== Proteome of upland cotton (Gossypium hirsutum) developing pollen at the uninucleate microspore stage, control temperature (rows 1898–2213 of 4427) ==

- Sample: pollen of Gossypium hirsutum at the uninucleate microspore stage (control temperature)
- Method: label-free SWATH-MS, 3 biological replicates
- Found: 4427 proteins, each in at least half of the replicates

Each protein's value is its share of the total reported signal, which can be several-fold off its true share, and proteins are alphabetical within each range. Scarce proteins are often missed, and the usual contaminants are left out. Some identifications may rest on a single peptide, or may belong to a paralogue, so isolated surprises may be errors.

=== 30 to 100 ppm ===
A0A1U8HK36; A0A1U8HPR0; A0A1U8HQF7; A0A1U8HWI4; A0A1U8HXK7; A0A1U8I5R1; A0A1U8I902; A0A1U8IAI8; A0A1U8IMB3; A0A1U8IUB5; A0A1U8IYT9; A0A1U8J3S6; A0A1U8JEW0; A0A1U8JFD4; A0A1U8JFN8; A0A1U8JMT8; A0A1U8K5U9; A0A1U8K6G8; A0A1U8K8P7; A0A1U8KWC8; A0A1U8KZD2.
A0A1U8L9J4; A0A1U8LDG1; A0A1U8LK63; A0A1U8LQM3; A0A1U8LTI2; A0A1U8LXQ6; A0A1U8M0H2; A0A1U8M2R7; A0A1U8M9H7; A0A1U8MBY3; A0A1U8MWW2; A0A1U8N526; A0A1U8N8U3; A0A1U8N9X9; A0A1U8NDC3; A0A1U8NMS3; A0A1U8NS26; A0A1U8NUH8; A0A1U8NUQ1; A0A1U8NUS7; A0A1U8NZL7.
A0A1U8P8J5; A0A1U8PBF0; A0A1U8PK19; A0A1U8PKB0; A0A1U8PM91; A0A1U8PNH1; A0A1U8PSY3; A0A1U8PTY1; A0A1U8Q015; Mitochondrial aldehyde dehydrogenase (ALDH); Alpha-1,4 glucan phosphorylase (D2D337); glutathione transferase (GST); Sucrose synthase (I1T4R2); Mitochondrial import receptor subunit TOM20 (LOC107886464); Pectinesterase (LOC107888029); 40S ribosomal protein S27 (LOC107888311); DNA repair RAD52-like protein 2, chloroplastic isoform X1 (LOC107888517); Protein argonaute 5 (LOC107889086); phosphoribosylaminoimidazole carboxylase (LOC107889325); Exo-poly-alpha-D-galacturonosidase (LOC107889531); Secoisolariciresinol dehydrogenase (LOC107889577).
Carbamoyl phosphate synthase small chain, chloroplastic (LOC107890357); Serine hydroxymethyltransferase (LOC107890500); Uncharacterized protein LOC107890556 (LOC107890556); Inosine triphosphate pyrophosphatase (LOC107890586); Transmembrane 9 superfamily member (LOC107891091); Trafficking protein particle complex subunit (LOC107891361); Cysteine proteinase inhibitor (LOC107891454); Ran-binding protein 1 homolog b (LOC107891560); Superoxide dismutase [Cu-Zn] (LOC107891599); AP-2 complex subunit alpha (LOC107891639); Plastid-lipid-associated protein, chloroplastic (LOC107891824); Universal stress protein PHOS32 (LOC107891919); Protein EARLY-RESPONSIVE TO DEHYDRATION 7, chloroplastic (LOC107891922); Aldose 1-epimerase (LOC107892067); 40S ribosomal protein S17 (LOC107892121); Glyceraldehyde-3-phosphate dehydrogenase (LOC107892188); Uncharacterized protein LOC107892304 (LOC107892304); Serine/threonine protein phosphatase 2A regulatory subunit B''beta (LOC107892744); Leucine aminopeptidase 1 (LOC107893437); Cinnamoyl-CoA reductase 1 isoform X2 (LOC107893611); L-arabinokinase (LOC107894141).
PI-PLC X domain-containing protein At5g67130 (LOC107894277); Histone H2A (LOC107895202); Nascent polypeptide-associated complex subunit alpha-like protein 1 (LOC107896221); Bifunctional protein FolD 4, chloroplastic (LOC107896280); Sorting nexin 1 (LOC107896333); Nudix hydrolase 14, chloroplastic (LOC107896491); Probable serine protease EDA2 (LOC107896563); Aspartic proteinase nepenthesin-1 (LOC107897499); Cell division cycle protein 48 homolog (LOC107897699); Small ribosomal subunit biogenesis GTPase RsgA 1, mitochondrial isoform X1 (LOC107898631); Cell division cycle protein 48 homolog (LOC107898806); 60S ribosomal protein L4 (LOC107898817); N-acyl-aliphatic-L-amino acid amidohydrolase (LOC107898901); Protein ABHD11 (LOC107899254); S-adenosylmethionine synthase (LOC107899476); TBCC domain-containing protein 1 (LOC107899760); Sorting and assembly machinery component 50 homolog (LOC107900525); Uncharacterized protein isoform X1 (LOC107900905); Translation initiation factor eIF2B subunit beta (LOC107904422); Hsp70-Hsp90 organizing protein 3 (LOC107904510); Outer envelope protein 64, chloroplastic (LOC107904681).
Cinnamoyl-CoA reductase 1 (LOC107904869); GEM-like protein 1 (LOC107905065); P-type Ca(2+) transporter (LOC107905259); Outer envelope pore protein 24A, chloroplastic (LOC107905415); Cysteine proteinase RD21A (LOC107905599); Inositol-1-monophosphatase (LOC107905686); Small ribosomal subunit protein uS5c (LOC107905792); GBF-interacting protein 1 N-terminal domain-containing protein (LOC107905861); E3 UFM1-protein ligase 1 homolog isoform X1 (LOC107906174); mitogen-activated protein kinase kinase (LOC107906348); O-fucosyltransferase family protein (LOC107906350); Ras-related protein Rab11C (LOC107906582); 17.6 kDa class II heat shock protein (LOC107907036); Uncharacterized protein isoform X1 (LOC107908489); Large ribosomal subunit protein uL1c (LOC107908840); Probable cysteine protease RD21B (LOC107908889); Nicotinamidase 2 (LOC107909030); Bifunctional aspartokinase/homoserine dehydrogenase 2, chloroplastic (LOC107909137); Protein STABILIZED1 (LOC107909304); Cysteine proteinase 15A (LOC107910208); Localized to the inner membrane of the chloroplast-like (LOC107910298).
Methyltransferase-like protein 13 (LOC107910534); PHD finger protein ALFIN-LIKE (LOC107910658); Probable splicing factor 3A subunit 1 (LOC107910675); Lamin-like protein (LOC107911232); 60S ribosomal protein L9 (LOC107912018); aminobutyraldehyde dehydrogenase (LOC107912041); (+)-cis,trans-nepetalactol synthase NEPS2 (LOC107912149); 60S ribosomal protein L22-2 (LOC107912370); Gamma aminobutyrate transaminase 3, chloroplastic (LOC107912667); Uncharacterized protein (LOC107912776); Glutelin type-B 5 (LOC107912923); Probable serine protease EDA2 (LOC107913019); DNA-binding protein DDB_G0278111 isoform X1 (LOC107913141); Protein TRI1 (LOC107913327); Ubiquitin receptor RAD23 (LOC107913821); Heat shock 70 kDa protein 14 (LOC107913939); Eukaryotic translation initiation factor 3 subunit D (LOC107913967); Cyclic phosphodiesterase-like (LOC107914246); Probable 2-oxoglutarate-dependent dioxygenase At3g50210 isoform X2 (LOC107914325); Protein TRIGALACTOSYLDIACYLGLYCEROL 2, chloroplastic isoform X1 (LOC107914651); Probable aldo-keto reductase 2 (LOC107914717).
Haloacid dehalogenase-like hydrolase domain-containing protein At2g33255 isoform X2 (LOC107914945); RNA helicase (LOC107915277); Leucine-rich repeat receptor-like serine/threonine-protein kinase BAM1 (LOC107915403); Major pollen allergen Bet v 1-E (LOC107916021); ATP citrate synthase (LOC107916207); threonine synthase (LOC107916403); LOW QUALITY PROTEIN: SNF1-related protein kinase regulatory subunit gamma-1-like (LOC107918475); 65-kDa microtubule-associated protein 1-like (LOC107919533); Probable manganese-transporting ATPase PDR2 (LOC107919948); Adenylyl cyclase-associated protein (LOC107919968); RING-type E3 ubiquitin transferase (LOC107920031); Glycine-rich RNA-binding protein RZ1A (LOC107920233); Vacuolar protein sorting-associated protein 53 A-like (LOC107920334); Sulfurtransferase (LOC107920340); Ankyrin-1 isoform X3 (LOC107920489); Calreticulin (LOC107920612); Thioredoxin F-type, chloroplastic (LOC107920684); (+)-delta-cadinene synthase (LOC107920690); aspartate-semialdehyde dehydrogenase (LOC107920710); GDSL esterase/lipase CPRD49 (LOC107920751); glucan endo-1,3-beta-D-glucosidase (LOC107920932).
Villin-2 (LOC107921145); Glucose-6-phosphate isomerase (LOC107922074); TBCC domain-containing protein 1 (LOC107922156); Uridine kinase (LOC107922201); Cell division protein FtsZ homolog 1, chloroplastic (LOC107922297); Sphingosine-1-phosphate lyase (LOC107922384); Probable ATP synthase 24 kDa subunit, mitochondrial (LOC107922592); Bet1-like SNARE 1-1 isoform X2 (LOC107922907); Probable methyltransferase PMT26 (LOC107923108); Aspartic proteinase NANA, chloroplast (LOC107923180); Secretory carrier-associated membrane protein (LOC107924095); Nuclear transport factor 2 (LOC107924113); L-dopachrome isomerase (LOC107924291); Isocitrate dehydrogenase [NAD] regulatory subunit 1, mitochondrial (LOC107924423); Uncharacterized protein isoform X1 (LOC107924587); 60S ribosomal protein L9 (LOC107924631); Phenylacetaldehyde reductase (LOC107924640); Carboxypeptidase (LOC107924821); NADPH-dependent pterin aldehyde reductase (LOC107925079); Monothiol glutaredoxin-S17 (LOC107925211); Alpha-dioxygenase 1 (LOC107925999).
Altered inheritance of mitochondria protein 32-like (LOC107926072); Villin-4 (LOC107926230); DUF7906 domain-containing protein (LOC107926270); Activator of Hsp90 ATPase AHSA1-like N-terminal domain-containing protein (LOC107926331); Peptide-methionine (R)-S-oxide reductase (LOC107926360); Xaa-Pro aminopeptidase (LOC107926628); Perakine reductase (LOC107926735); Uncharacterized protein isoform X1 (LOC107927239); Peptidyl-prolyl cis-trans isomerase (LOC107927521); DNA gyrase subunit A, chloroplastic/mitochondrial (LOC107927581); Uricase (LOC107927605); glutathione transferase (LOC107927622); DUF7081 domain-containing protein (LOC107927760); Protein XAP5 CIRCADIAN TIMEKEEPER isoform X2 (LOC107927818); NADH dehydrogenase [ubiquinone] 1 beta subcomplex subunit 9 (LOC107928019); Defective in cullin neddylation protein (LOC107928388); Proteasome subunit beta (LOC107928600); Serine/threonine-protein phosphatase (LOC107928977); U4/U6 small nuclear ribonucleoprotein PRP4-like protein (LOC107929129); H(+)-exporting diphosphatase (LOC107930386); EH domain-containing protein 2 isoform X2 (LOC107930439).
CBS domain-containing protein CBSX1, chloroplastic isoform X2 (LOC107931676); Thylakoid lumenal protein TL20.3, chloroplastic (LOC107931696); Ubiquitin domain-containing protein DSK2a isoform X1 (LOC107931910); 60S acidic ribosomal protein P2A (LOC107931933); WD repeat-containing protein VIP3 (LOC107932285); Small heat shock protein, chloroplastic (LOC107933331); Protein ROOT HAIR DEFECTIVE 3 homolog (LOC107933603); AT-hook motif nuclear-localized protein (LOC107934311); Ras-related protein RABF1 (LOC107934553); Nascent polypeptide-associated complex subunit alpha-like protein 1 (LOC107935483); Adrenodoxin-like protein 2, mitochondrial (LOC107935816); ATP synthase subunit delta, chloroplastic (LOC107936179); 60S ribosomal protein L13 (LOC107937314); Nucleolar protein 10 (LOC107937498); Transmembrane 9 superfamily member (LOC107938018); Calnexin homolog (LOC107938025); Glucan endo-1,3-beta-D-glucosidase isoform X2 (LOC107938505); Calreticulin (LOC107938718); phosphoribosylformylglycinamidine synthase (LOC107938912); Adenosylhomocysteinase (LOC107939121); Mitochondrial import inner membrane translocase subunit TIM44-2 (LOC107939963).
Nuclear pore protein (LOC107940523); Signal peptidase complex catalytic subunit SEC11 (LOC107940961); DNA repair RAD52-like protein 2, chloroplastic (LOC107941127); sulfate adenylyltransferase (LOC107941612); Histone deacetylase HDT1 isoform X2 (LOC107942128); 3-oxoacyl-[acyl-carrier-protein] synthase I, chloroplastic (LOC107942640); ATP-dependent (S)-NAD(P)H-hydrate dehydratase (LOC107942832); Haloacid dehalogenase-like hydrolase domain-containing protein Sgpp isoform X2 (LOC107943055); Uncharacterized protein LOC107943169 (LOC107943169); Serine/threonine-protein phosphatase 2A 65 kDa regulatory subunit A beta isoform (LOC107943185); La-related protein 1C (LOC107943502); Glycerol-3-phosphate dehydrogenase (LOC107943654); 60S acidic ribosomal protein P0 (LOC107943968); cysteine desulfurase (LOC107944738); Universal stress protein PHOS32 (LOC107945034); Probable glutamyl endopeptidase, chloroplastic (LOC107945997); U6 snRNA-associated Sm-like protein LSm4 (LOC107946085); AT-hook motif nuclear-localized protein (LOC107946743); fructose-bisphosphatase (LOC107947382); V-type proton ATPase subunit C (LOC107948536); NADH dehydrogenase [ubiquinone] 1 alpha subcomplex assembly factor 3 (LOC107948577).
GDSL esterase/lipase CPRD49 (LOC107948585); ARM repeat superfamily protein (LOC107948756); Protein ROH1 (LOC107949021); Succinate dehydrogenase subunit 6, mitochondrial (LOC107949052); Small nuclear ribonucleoprotein Sm D1 (LOC107949107); NADH:quinone reductase (LOC107949140); Uncharacterized protein isoform X1 (LOC107949282); Alpha-mannosidase (LOC107949631); UDP-glycosyltransferase 89B2 (LOC107949764); Pro-apoptotic serine protease NMA111 (LOC107950433); PLAT domain-containing protein 3 (LOC107950467); Protein ECERIFERUM 7 (LOC107950557); alpha-1,2-Mannosidase (LOC107951043); Eukaryotic translation initiation factor 5A (LOC107951259); Probable acyl-activating enzyme 1, peroxisomal (LOC107951297); GLABRA2 expression modulator (LOC107951699); Cation/H(+) antiporter 19 (LOC107951978); Probable bifunctional methylthioribulose-1-phosphate dehydratase/enolase-phosphatase E1 (LOC107952099); Histone H2A (LOC107952215); pyridoxal 5'-phosphate synthase (LOC107952967); Stromal cell-derived factor 2-like protein (LOC107953747).
E2 ubiquitin-conjugating enzyme (LOC107953836); Myosin-11 (LOC107953907); N6-adenosine-methyltransferase non-catalytic subunit MTB (LOC107953938); dihydropyrimidinase (LOC107954335); Uncharacterized protein isoform X1 (LOC107954384); S-adenosylmethionine synthase (LOC107954389); non-specific serine/threonine protein kinase (LOC107954390); Pyruvate kinase (LOC107954715); Ferredoxin-2, mitochondrial (LOC107954979); 60S acidic ribosomal protein P0 (LOC107955164); Exportin-2 (LOC107955827); Ureidoglycolate hydrolase-like (LOC107957149); RNA helicase (LOC107957248); Methionine adenosyltransferase 2 subunit beta-like (LOC107957253); Cytochrome P450 704C1 isoform X2 (LOC107957296); NLR family CARD domain-containing protein 3 isoform X1 (LOC107957314); 3-oxo-Delta(4,5)-steroid 5-beta-reductase (LOC107958171); A-kinase anchor protein 17A isoform X1 (LOC107958193); Uncharacterized protein At2g39795, mitochondrial (LOC107958451); Factor of DNA methylation 1 (LOC107958454); HMA domain-containing protein (LOC107958585).
12-oxophytodienoate reductase 3 (LOC107958786); Trafficking protein particle complex subunit (LOC107958927); ADP/ATP translocase (LOC107959311); Zinc finger CCCH domain-containing protein 14 (LOC107959332); Basic leucine zipper and W2 domain-containing protein 2 (LOC107959401); DEAD-box ATP-dependent RNA helicase 53, mitochondrial (LOC107959735); PHD finger protein ALFIN-LIKE (LOC107961649); Ornithine aminotransferase (LOC107961824); Very-long-chain aldehyde decarbonylase CER1 (LOC107962106); 14-3-3-like protein (LOC107962242); Acetyl-coenzyme A synthetase (LOC107962385); Fasciclin-like arabinogalactan protein 14 (LOC107963065); Protein phosphatase 1 regulatory inhibitor subunit PPP1R8 homolog isoform X4 (LOC107963738); Ribulose bisphosphate carboxylase small subunit, chloroplastic (LOC107963813); 14-3-3-like protein D isoform X1 (LOC121202806); Protein FLX-like 4 (LOC121203006); Profilin (PFN2); UDP-glucose 4,6-dehydratase (RHM3); Putative ribosomal protein L28 (rpl28); Small ribosomal subunit protein uS19c (rps19); S4SGL9.
S-adenosylmethionine synthase (SAMS1).